accB (Biotin carboxyl carrier protein of acetyl-CoA carboxylase), Pseudomonas aeruginosa

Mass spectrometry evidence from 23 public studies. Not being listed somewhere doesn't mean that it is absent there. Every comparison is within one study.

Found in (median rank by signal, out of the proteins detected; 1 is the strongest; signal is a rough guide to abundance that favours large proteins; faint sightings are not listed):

- intracellular in epithelial cells (Pseudomonas aeruginosa with Homo sapiens); no. 82 of 4200 (1 study)
- cultured cells; no. 200 of 2700 (17 studies, middle half 89 to 480)
- cultured cells (Pseudomonas aeruginosa with Pseudomonas phage phiKZ); no. 350 of 3000 (2 studies, 240 to 450)
- pellicle biofilm; no. 270 of 1800 (1 study)
- cultured cells (Pseudomonas aeruginosa with Pseudomonas phage WCHPA-P1); no. 500 of 3400 (1 study)
- cultured cells (Pseudomonas aeruginosa with Achromobacter xylosoxidans); no. 410 of 840 (1 study)

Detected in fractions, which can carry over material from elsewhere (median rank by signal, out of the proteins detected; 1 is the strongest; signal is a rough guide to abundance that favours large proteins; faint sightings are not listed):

- cultured cells, soluble fraction; no. 73 of 2200 (1 study)
- cultured cells, extracellular vesicles; no. 240 of 1800 (1 study)
- cultured cells, membranes; no. 620 of 3600 (1 study)

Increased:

- SsoPox W263I lactonase vs inactive SsoPox 5A8 [Pseudomonas aeruginosa PA14 cultures]: 4.1-fold (n=4)
- SsoPox W263I plus GcL lactonases vs inactive SsoPox 5A8 [Pseudomonas aeruginosa PA14 cultures]: 4.9-fold (n=4)
- oxaborole-resistant mutant 5 vs wild type [Pseudomonas aeruginosa cultured in LB medium to early stationary phase]: 2.2-fold (n=4)
- oxaborole-resistant mutant 7 vs wild type [Pseudomonas aeruginosa cultured in LB medium to early stationary phase]: 1.8-fold (n=4)
- oxaborole-resistant mutant 10 vs wild type [Pseudomonas aeruginosa cultured in LB medium to early stationary phase]: 2.8-fold (n=4)
- oxaborole-resistant mutant 11 vs wild type [Pseudomonas aeruginosa cultured in LB medium to early stationary phase]: 1.9-fold (n=4)

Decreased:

- carbenicillin (4 h) vs untreated 4 h control [Pseudomonas aeruginosa clinical isolate LESB58 grown in cation-adjusted Mueller-Hinton broth]: 1.6-fold (n=4)